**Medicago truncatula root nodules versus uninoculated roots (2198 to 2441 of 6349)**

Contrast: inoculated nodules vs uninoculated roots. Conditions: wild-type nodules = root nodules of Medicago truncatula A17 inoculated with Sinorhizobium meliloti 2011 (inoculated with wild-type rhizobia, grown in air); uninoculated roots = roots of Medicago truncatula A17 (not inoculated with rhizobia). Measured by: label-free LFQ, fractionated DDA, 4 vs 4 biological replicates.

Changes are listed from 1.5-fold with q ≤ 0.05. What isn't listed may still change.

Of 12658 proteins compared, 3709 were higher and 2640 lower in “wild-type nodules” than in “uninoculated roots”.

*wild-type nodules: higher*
Myb/SANT-like DNA-binding domain protein (25499370) [A0A072U4N3] from Medicago truncatula: 7.4×, 4/4 agree; Sulfotransferase (11433819) [G7IVU2] from Medicago truncatula: 7.4×, 4/4 agree; Microsomal signal peptidase 12 kDa protein (11437567) [G7JC07] from Medicago truncatula: 7.3×, 4/4 agree; Carboxypeptidase (A0A072TLC8) from Medicago truncatula: 7.3×, 4/4 agree; Evolutionarily carboxy-terminal region protein (11411723) [G7JQ12] from Medicago truncatula: 7.3×, 4/4 agree; hypothetical protein (ID:35967903) from Sinorhizobium meliloti: 7.2×, 4/4 agree; Serine/Threonine kinase domain protein (MTR_8g088745) [G7L8U9] from Medicago truncatula: 7.2×, 4/4 agree; ATRAD3-like protein (25490255) [A0A072V314] from Medicago truncatula: 7.2×, 4/4 agree; Prolyl 4-hydroxylase alpha-like protein (11434433) [B7FKS2] from Medicago truncatula: 7.1×, 4/4 agree; Putative non-specific protein-tyrosine kinase RLK-Pelle-RLCK-XV family (11440789) [G7JD53] from Medicago truncatula: 7.1×, 4/4 agree; hypothetical protein (ID:35968367) from Sinorhizobium meliloti: 7.1×, 4/4 agree; Multidrug resistance protein ABC transporter family protein (MTR_8g009640) [A0A072TLA4] from Medicago truncatula: 7.1×, 4/4 agree; Cysteine-rich receptor-kinase-like protein (G7IE16) from Medicago truncatula: 6.9×, 4/4 agree; Nonsense-mediated mRNA decay protein (11431862) [G7K353] from Medicago truncatula: 6.8×, 4/4 agree; Lipoxygenase (11424965) [G7LIY2] from Medicago truncatula: 6.7×, 4/4 agree; putative Molybdopterin biosynthesis protein (moeB) from Sinorhizobium meliloti: 6.7×, 4/4 agree; Putative stearoyl-[acyl-carrier-protein] 9-desaturase (25482407) [A0A072VEM1] from Medicago truncatula: 6.7×, 4/4 agree; Ribosomal protein L18ae family protein (I3SLJ0) from Medicago truncatula: 6.7×, 4/4 agree; Cellulose synthase-like protein (25490592) [A0A072UX81] from Medicago truncatula: 6.6×, 4/4 agree; ABC transporter B family protein (G7JSS8) from Medicago truncatula: 6.4×, 4/4 agree; Epoxide hydrolase-like protein (25487634) [A0A072VCC4] from Medicago truncatula: 6.4×, 4/4 agree; Nod factor-binding lectin-nucleotide phosphohydrolase (11441027) [G7KZC3] from Medicago truncatula: 6.4×, 4/4 agree; Glycosyltransferase (11410891) [G7K585] from Medicago truncatula: 6.4×, 4/4 agree; Putative oligoendopeptidase F (pepF) from Sinorhizobium meliloti: 6.3×, 4/4 agree.
LRR receptor-like kinase family protein (11433630) [G7KY56] from Medicago truncatula: 6.3×, 4/4 agree; 3-hydroxy-3-methylglutaryl coenzyme A reductase (A9YVC3) from Medicago truncatula: 6.2×, 4/4 agree; ABC transporter C family protein, putative (MTR_8g009630) [A0A072TWS2] from Medicago truncatula: 6.2×, 4/4 agree; CTC-interacting domain protein (25487066) [A0A072V9E0] from Medicago truncatula: 6.2×, 4/4 agree; putative alanyl-tRNA synthetase (alaS2) from Sinorhizobium meliloti: 6.2×, 4/4 agree; putative nitrogen regulatory protein PII 2 (glnK) from Sinorhizobium meliloti: 6.1×, 4/4 agree; LRR and NB-ARC domain disease resistance protein (11415446) [G7IZK5] from Medicago truncatula: 6.1×, 4/4 agree; Putative adenosine deaminase (add) from Sinorhizobium meliloti: 6.1×, 4/4 agree; DUF2921 family protein (11446805) [G7IPS9] from Medicago truncatula: 6.1×, 4/4 agree; Polyadenylate-binding protein (25485028) [A0A072VQC3] from Medicago truncatula: 6×, 4/4 agree; p-loop nucleoside triphosphate hydrolase superfamily protein (MTR_2g096010) [G7IU89] from Medicago truncatula: 6×, 4/4 agree; Multidrug resistance protein (ID:35968501) from Sinorhizobium meliloti: 6×, 4/4 agree; Peptide/nitrate transporter plant (25491338) [A0A072US59] from Medicago truncatula: 6×, 4/4 agree; VQ motif protein (11430196) [G7J3T6] from Medicago truncatula: 6×, 4/4 agree; CTC-interacting domain protein (11444764) [G7J8B0] from Medicago truncatula: 5.9×, 4/4 agree; Plant/F17O14-7 protein (11426557) [G7IV73] from Medicago truncatula: 5.9×, 4/4 agree; S-adenosylmethionine synthase (11444997) [G7JQ29] from Medicago truncatula: 5.9×, 4/4 agree; BEL1-related homeotic protein (11411247) [G7LFL6] from Medicago truncatula: 5.8×, 4/4 agree; ABC transporter-like family-protein (25500424) [A0A072TLE5] from Medicago truncatula: 5.8×, 4/4 agree; putative 1,4-alpha-glucan branching enzyme (glycogen branching enzyme) protein (glgB1) from Sinorhizobium meliloti: 5.7×, 4/4 agree; Putative protein required for attachment to host cells (ID:35937436) from Sinorhizobium meliloti: 5.7×, 4/4 agree; Inositol transporter, putative (G7IP93) from Medicago truncatula: 5.7×, 4/4 agree; Ubiquinol oxidase (11446887) [Q2HTI6] from Medicago truncatula: 5.7×, 4/4 agree; Plant calmodulin-binding-like protein (25493859) [A0A072URK3] from Medicago truncatula: 5.6×, 4/4 agree.
Formin-like protein (25489577) [A0A072UZ63] from Medicago truncatula: 5.4×, 4/4 agree; BTB/POZ domain and ankyrin repeat-containing protein NOOT1 (NOOT1) [Q2HW56] from Medicago truncatula: 5.4×, 4/4 agree; Tyrosine sulfotransferase-like protein (A0A072UVZ8) from Medicago truncatula: 5.4×, 4/4 agree; LRR receptor-like kinase (11418967) [G7JZH2] from Medicago truncatula: 5.3×, 4/4 agree; Plant-specific eukaryotic initiation factor 4B (25492808) [A0A072UNB0] from Medicago truncatula: 5.3×, 4/4 agree; putative amino acid dehydrogenase (ID:35966250) from Sinorhizobium meliloti: 5.3×, 4/4 agree; Starch synthase, chloroplastic/amyloplastic (25484575) [A0A072VLQ9] from Medicago truncatula: 5.3×, 4/4 agree; Annexin (Ann1) [O65848] from Medicago truncatula: 5.2×, 4/4 agree; 2,3-diketo-5-methylthio-1-phosphopentane phosphatase (11431439) [B7FI56] from Medicago truncatula: 5.2×, 4/4 agree; Poly-beta-hydroxybutyrate polymerase (phbC) from Sinorhizobium meliloti: 5.2×, 4/4 agree; putative precorrin-2 C20-methyltransferase (cobI) from Sinorhizobium meliloti: 5.1×, 4/4 agree; putative transmembrane protein (ID:35968734) from Sinorhizobium meliloti: 5.1×, 4/4 agree; Alpha/beta hydrolase family protein (25481145) [A0A072TEB1] from Medicago truncatula: 5.1×, 4/4 agree; putative ferredoxin--NADP reductase (fpr) from Sinorhizobium meliloti: 5.1×, 4/4 agree; Protoporphyrinogen oxidase (A0A072VNG3) from Medicago truncatula: 5×, 4/4 agree; Plant/MNA5-17 protein (11437132) [G7KBI4] from Medicago truncatula: 5×, 4/4 agree; Serine/Threonine-kinase plant-like protein, putative (25500838) [A0A072TNP0] from Medicago truncatula: 5×, 4/4 agree; Protein DETOXIFICATION (MTR_7g087400) [G7L2P0] from Medicago truncatula: 5×, 4/4 agree; Putative vinorine synthase (11429232) [G7IL69] from Medicago truncatula: 5×, 4/4 agree; putative glycine dehydrogenase decarboxylating protein (gcvP) from Sinorhizobium meliloti: 5×, 4/4 agree; Putative phosphoenolpyruvate carboxykinase regulator transcription regulator (pckR) from Sinorhizobium meliloti: 5×, 4/4 agree; Putative Band 7 domain-containing protein (11439868) [G7JHI5] from Medicago truncatula: 4.9×, 4/4 agree; ATP synthase D chain-like protein, putative (A0A072U0S8) from Medicago truncatula: 4.9×, 4/4 agree; TRAP-type periplasmic solute-binding protein,required for growth on gluconate (gntC) from Sinorhizobium meliloti: 4.9×, 4/4 agree.
Uncharacterized protein (11434399) [G7K500] from Medicago truncatula: 4.9×, 3/3 agree; Starch synthase, chloroplastic/amyloplastic (MTR_4g094595) [A0A072UNK6] from Medicago truncatula: 4.9×, 4/4 agree; NAD-dependent dehydrogenase (ID:35965456) from Sinorhizobium meliloti: 4.9×, 4/4 agree; Transcription factor bZIP protein, putative (11422351) [G7I311] from Medicago truncatula: 4.8×, 4/4 agree; Phenylcoumaran benzylic ether reductase-like protein Fi1 (11418219) [G7J743] from Medicago truncatula: 4.8×, 4/4 agree; Putative secretion protein,hlyD family (ID:35935307) from Sinorhizobium meliloti: 4.8×, 4/4 agree; Cytochrome P450 family 71 protein (25491651) [A0A072UTC1] from Medicago truncatula: 4.8×, 4/4 agree; NAD(P)-binding rossmann-fold protein (G7L3I2) from Medicago truncatula: 4.8×, 4/4 agree; Ferrochelatase (A0A072UIS3) from Medicago truncatula: 4.7×, 4/4 agree.

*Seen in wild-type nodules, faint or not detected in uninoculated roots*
Transcription regulator (ID:35965404): 4/4 replicates; Hypothetical protein (ID:35966484): 4/4 replicates; Hypothetical protein (ID:35965266): 4/4 replicates; hypothetical protein (ID:35937606): 4/4 replicates; putative MFS permease (ID:35966683): 4/4 replicates; Putative transcriptional regulator (ID:35934742): 4/4 replicates; hypothetical protein (ID:35968436): 4/4 replicates; Putative pit accessory protein (ID:35965501): 4/4 replicates; Putative protease,transmembrane protein (ID:35918800): 4/4 replicates; hypothetical protein (ID:35917223): 4/4 replicates; NADP-dependent alcohol dehydrogenase (ID:35968786): 4/4 replicates; Nodule-specific Glycine Rich Peptide (A0A072VJN4) from Medicago truncatula: 4/4 replicates; Flavonol synthase/flavanone 3-hydroxylase (11420454) from Medicago truncatula: 4/4 replicates; hypothetical protein (ID:35967378): 4/4 replicates; hypothetical protein (ID:35965792): 4/4 replicates; putative glucose-1-phosphate adenylyltransferase (ADP-glucose synthase)(ADP-glucose pyrophosphorylase) (glgC): 4/4 replicates; putative glucokinase transmembrane protein (glk): 4/4 replicates; Cytochrome C-type biogenesis transmembrane protein (cycL): 4/4 replicates; Putative sulfate adenylate transferase subunit 2 cysteine biosynthesis protein (cysD): 4/4 replicates; Putative taurine,valine,isoleucine and leucine ABC transporter,permease component (ID:35965460): 4/4 replicates; Nodule Cysteine-Rich (NCR) secreted peptide (MTR_3g069870) from Medicago truncatula: 4/4 replicates; putative general L-amino acid transport permease ABC transporter (aapM): 4/4 replicates; 2-oxoglutarate semialdehyde dehydrogenase (araE): 4/4 replicates; Aminotransferase (ID:35920712): 4/4 replicates; Hypothetical protein (ID:35968399): 4/4 replicates; Cytochrome P450 family ent-kaurenoic acid oxidase (11421816) from Medicago truncatula: 4/4 replicates; Chitinase (11420203) from Medicago truncatula: 4/4 replicates; putative 5-nucleotidase precursor (signal peptide) protein (ID:35968931): 4/4 replicates.
hypothetical protein (ID:35969044): 4/4 replicates; putative chorismate synthase (aroC): 4/4 replicates; putative transmembrane protein (ID:35968390): 4/4 replicates; hypothetical protein (ID:35966434): 4/4 replicates; Putative peptidase (ID:35973248): 4/4 replicates; NH(3)-dependent NAD(+) synthetase (nadE1): 4/4 replicates; Putative amino-acid permease (ID:35968192): 4/4 replicates; Oxidoreductase,short chain dehydrogenase/reductase family (ID:35966791): 4/4 replicates; Putative peptidyl-prolyl cis-trans isomerase A signal peptide protein (ppiA): 4/4 replicates; Putative dipeptide binding periplasmic protein (dppA2): 4/4 replicates; Polyol/monosaccharide transporter 1 (11405967) from Medicago truncatula: 4/4 replicates; putative MFS permease (ID:35968137): 4/4 replicates; Putative choline ABC transporter,periplasmic solute-binding component (choX): 4/4 replicates; Putative ABC transporter (ID:35936515): 4/4 replicates; Thioredoxin (25487351) from Medicago truncatula: 4/4 replicates; Putative transcription regulator (ID:35918641): 4/4 replicates; hypothetical protein (ID:35936411): 4/4 replicates; putative soluble pyridine nucleotide transhydrogenase (sthA): 4/4 replicates; hypothetical protein (ID:35968857): 4/4 replicates; Deoxyguanosinetriphosphate triphosphohydrolase (ID:35967258): 4/4 replicates; Transcriptional regulator,GntR family (ID:35918344): 4/4 replicates; dihydrodipicolinate synthase family protein (ID:35917612): 4/4 replicates; ABC transporter,ATP-binding protein (ID:35917912): 4/4 replicates; Kunitz type trypsin inhibitor / Alpha-fucosidase (11445404) from Medicago truncatula: 4/4 replicates; Putative dipeptide transport ATP-binding ABC transporter (dppF2): 4/4 replicates; hypothetical protein (ID:35968539): 4/4 replicates; Putative cAMP-binding protein-catabolite gene activator (ID:35965874): 4/4 replicates; Putative anhydro-N-acetylmuramic acid kinase (anmK): 4/4 replicates.
Sugar epimerase (ID:35967018): 4/4 replicates; NodL Nod factor acetyltransferase (nodL): 4/4 replicates; BTB/POZ domain and ankyrin repeat-containing protein NOOT2 (NOOT2) from Medicago truncatula: 4/4 replicates; Nucleoside-diphosphate-sugar epimerase (ID:35917639): 4/4 replicates; putative glutathione-regulated potassium-efflux system (kefB2): 4/4 replicates; Transcriptional repressor of the hydroxyproline uptake system HypMNPQ (hypR): 4/4 replicates; Oxidoreductase (ID:35967901): 4/4 replicates; NosZ nitrous oxide reductase (nosZ): 4/4 replicates; Cytochrome C-type biogenesis transmembrane protein (cycK): 4/4 replicates; Putative exodeoxyribonuclease III (xthA3): 4/4 replicates; hypothetical protein (ID:35967623): 4/4 replicates; Putative acetyltransferase (ID:35967463): 4/4 replicates; hypothetical protein (ID:35967595): 4/4 replicates; Agenet domain protein (11414124) from Medicago truncatula: 4/4 replicates; hypothetical protein (ID:35968747): 4/4 replicates; putative myo-inositol ABC transporter,ATP binding protein (iatA): 4/4 replicates; Putative sugar kinase,ROK family protein (ID:35965525): 4/4 replicates; Matrix metalloproteinase (25494611) from Medicago truncatula: 4/4 replicates; Receptor-like kinase (25486412) from Medicago truncatula: 4/4 replicates; Pleckstrin-like (PH) and lipid-binding START domain protein (A0A072VMI1) from Medicago truncatula: 4/4 replicates; Putative oxidoreductase (ID:35936274): 4/4 replicates; Cyclin-dependent kinase (11419452) from Medicago truncatula: 4/4 replicates; Putative alcohol dehydrogenase (ID:35935431): 4/4 replicates; hypothetical protein (ID:35965990): 4/4 replicates; putative S-adenosylmethionine:tRNA ribosyltransferase-isomerase(queuosine biosynthesis protein QueA) (queA): 4/4 replicates; hypothetical protein (ID:35967187): 4/4 replicates.

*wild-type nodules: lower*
Alpha-galactosidase (G7J357): 3.1×, 3/3 agree; D-lactate dehydrogenase (Cytochrome) (A0A072U583): 3.1×, 4/4 agree; Glutathione S-transferase, C-terminal (11418359) [Q1RSH2]: 3.1×, 3/3 agree; Fructose-1,6-bisphosphatase, cytosolic-like protein (11430747) [G7IL84]: 3.1×, 4/4 agree; Lipid transfer protein (25502425) [A0A072TPI6]: 3×, 4/4 agree; Glycosyltransferase (25495719) [A0A072U709]: 3×, 4/4 agree; Acyl-coenzyme A oxidase (G7JHR0): 3×, 4/4 agree; F0F1-type ATP synthase, delta subunit (11407939) [G7JLC6]: 3×, 4/4 agree; Ethylene receptor (MTR_4g031150) [G7JKV2]: 3×, 4/4 agree; Glutathione S-transferase, amino-terminal domain protein (25487044) [A0A072VAJ1]: 3×, 4/4 agree; Cysteine proteinase inhibitor (11407914) [I3S5L6]: 3×, 4/4 agree; L-ascorbate peroxidase (11419719) [G7JXJ2]: 3×, 4/4 agree; Endoglucanase (MTR_4g074960) [G7JNJ8]: 3×, 2/2 agree; Cytochrome c (11436188) [G7K7W9]: 3×, 4/4 agree; NAD(P)-binding rossmann-fold protein (25498497) [I3TAJ6]: 3×, 4/4 agree; Polyketide cyclase/dehydrase and lipid transporter (11413806) [G7J2D4]: 3×, 3/3 agree; Pathogenesis-related thaumatin family protein (11428804) [G7K8X4]: 3×, 4/4 agree; Dihydrofolate reductase-like protein (G7KBG3): 3×, 2/2 agree; Phospholipase D (11420371) [G7JI50]: 3×, 4/4 agree; Cytochrome P450 family 82 protein (11425326) [G7KJF3]: 3×, 4/4 agree; Peptidyl-prolyl cis-trans isomerase (25482703) [A0A072VFI1]: 3×, 3/3 agree; Photosystem II biogenesis protein (25487573) [I3SMR8]: 3×, 4/4 agree; Isoflavone 2'-hydroxylase (CYP81E7) [Q6WNR0]: 3×, 4/4 agree; Caffeoyl-CoA 3-O-methyltransferase (25493460) [A0A072UQ24]: 3×, 4/4 agree; Putative sieve element occlusion (25501827) [A0A072TU76]: 3×, 4/4 agree; Putative cyanohydrin beta-glucosyltransferase (11415708) [G7KED9]: 3×, 4/4 agree; Heavy metal ATPase transporter (G7IG53): 3×, 4/4 agree; RING-type E3 ubiquitin transferase (11440895) [G7LAU3]: 3×, 4/4 agree; Matrix metalloproteinase (11411133) [G7K5K7]: 3×, 4/4 agree; BAAT/acyl-CoA thioester hydrolase carboxy-terminal protein (A0A072URS5): 3×, 4/4 agree.
Long-chain acyl-CoA synthetase (11431609) [G7K5Y8]: 3×, 4/4 agree; Potassium transporter (25493586) [A0A072URB2]: 3×, 3/3 agree; p-loop nucleoside triphosphate hydrolase superfamily protein (A0A072TVF1): 3×, 4/4 agree; Pmr5/Cas1p GDSL/SGNH-like acyl-esterase family protein (11443462) [G7JPN2]: 3×, 4/4 agree; LRR receptor-like kinase (11427505) [G7L3M7]: 3×, 4/4 agree; Glutathione S-transferase, amino-terminal domain protein (11416259) [Q1RSH9]: 3×, 4/4 agree; ATP synthase, F1 beta subunit (MTR_1829s0010) [A0A072TC88]: 3×, 4/4 agree; Drug resistance transporter-like ABC domain protein (MTR_2g101090) [G7II05]: 3×, 4/4 agree; Putative transaldolase (25501975) [A0A072TTX3]: 3×, 4/4 agree; Putative transcription factor bZIP family (11425681) [G7L1X5]: 3×, 2/2 agree; Glucan endo-1,3-beta-glucosidase-like protein (A0A072VE71): 3×, 4/4 agree; Chitinase (11428132) [G7IDV3]: 3×, 4/4 agree; Putative transferase, protein kinase RLK-Pelle-LRR-II family (SERK1) [Q8GRK2]: 3×, 4/4 agree; Carboxypeptidase (A0A072ULK4): 3×, 4/4 agree; Catalase (A0A072V3A8): 3×, 4/4 agree; Putative UDP-glucuronosyl/UDP-glucosyltransferase (11427859) [G7KKR3]: 3×, 4/4 agree; Glutathione S-transferase, amino-terminal domain protein (25491534) [A0A072UGV0]: 3×, 4/4 agree; Subtilisin-like serine protease (A0A072VAJ3): 3×, 4/4 agree; Lectin receptor kinase (LecRK1) [Q6UY57]: 3×, 4/4 agree; NBS-LRR type disease resistance protein (11414307) [G7JUK4]: 3×, 2/2 agree; Cytosol aminopeptidase family protein (MTR_2g460760) [A0A072V8W3]: 3×, 4/4 agree; Caffeic acid O-methyltransferase (11417842) [G7L365]: 3×, 2/2 agree; Carboxypeptidase (25492357) [A0A072UVR7]: 3×, 4/4 agree; Putative sieve element occlusion (SEOe) [Q2HUY0]: 3×, 4/4 agree; Adenine nucleotide alpha hydrolase superfamily protein (11427412) [B7FH01]: 3×, 4/4 agree; MLO-like protein (MLO1) [G8D2D1]: 3×, 4/4 agree; Kunitz type trypsin inhibitor / Alpha-fucosidase (11442995) [G7KMU3]: 3×, 4/4 agree; Glucan endo-1,3-beta-glucosidase (11444942) [G7JQL1]: 3×, 4/4 agree; Sucrose synthase (11419005) [G7J800]: 2.9×, 4/4 agree; Phospholipid-transporting ATPase (11444387) [G7JT17]: 2.9×, 4/4 agree.
COP1-interactive protein, putative (25502158) [A0A072TUJ3]: 2.9×, 4/4 agree; Glycosyltransferase (25480162) [A0A072TTM5]: 2.9×, 4/4 agree; Malic enzyme (11412374) [G7L7H0]: 2.9×, 4/4 agree; MFS transporter (A0A072VQH4): 2.9×, 4/4 agree; Putative RIN4, pathogenic type III effector avirulence factor Avr cleavage (25500328) [A0A072TXB9]: 2.9×, 4/4 agree; Pathogenesis-related protein bet V I family protein (25482492) [A0A072VGI7]: 2.9×, 4/4 agree; Peptidyl-prolyl cis-trans isomerase (25495180) [A0A072U566]: 2.9×, 4/4 agree; Plant/F18G18-200 protein (11433574) [G7IMH9]: 2.9×, 4/4 agree; Chalcone-flavonone isomerase family protein (G7IEZ6): 2.9×, 4/4 agree; Cold-acclimation specific protein 15 (11438901) [B1NY79]: 2.9×, 4/4 agree; Feronia receptor-like kinase (25497575) [A0A072TW39]: 2.9×, 4/4 agree; Basic blue-like protein (11436147) [G7L9J5]: 2.9×, 4/4 agree; Disease resistance protein (TIR-NBS-LRR class) (11421884) [G7J1L8]: 2.9×, 4/4 agree; Aldose 1-epimerase (25495289) [A0A072U5G0]: 2.9×, 3/3 agree; LRR receptor-like kinase (G7K791): 2.9×, 4/4 agree; Plant invertase/pectin methylesterase inhibitor (11421865) [B7FMH8]: 2.9×, 4/4 agree; Quinone oxidoreductase-like protein (25481654) [A0A072TDQ0]: 2.9×, 4/4 agree; 3-oxo-delta(4,5)-steroid 5-beta-reductase-like protein (11427892) [G7JMR7]: 2.9×, 4/4 agree; Peroxidase (11410170) [G7IJU2]: 2.9×, 4/4 agree; Glycoside hydrolase family 18 protein (25501167) [G7ZXA1]: 2.9×, 4/4 agree; High affinity inorganic phosphate transporter (G7I5D0): 2.9×, 4/4 agree.